# ZFPL1 Zinc finger protein like 1 in Chlorocebus sabaeus

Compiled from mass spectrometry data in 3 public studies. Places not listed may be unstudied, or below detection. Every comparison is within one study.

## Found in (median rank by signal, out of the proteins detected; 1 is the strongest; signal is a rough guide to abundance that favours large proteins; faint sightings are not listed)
COS-7 cells	rank 2300 of 7900 (1 study)
Vero E6 cells	rank 3000 of 5100 (2 studies, 2400 to 3700)
Vero E6 cells (Chlorocebus sabaeus with Severe acute respiratory syndrome coronavirus 2)	rank 3200 of 5200 (2 studies, 2700 to 3600)